== Sus scrofa RASSF2 (Ras association domain family member 2) ==

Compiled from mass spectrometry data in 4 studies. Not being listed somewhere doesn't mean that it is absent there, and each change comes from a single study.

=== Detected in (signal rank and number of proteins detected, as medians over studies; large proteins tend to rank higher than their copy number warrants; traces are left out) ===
granulosa cells [no. 1400 of 3100 (1 study)]
peripheral blood mononuclear cells [no. 1600 of 2800 (1 study)]
lung [no. 2900 of 4600 (1 study)]
lung [no. 3900 of 6100 (1 study)]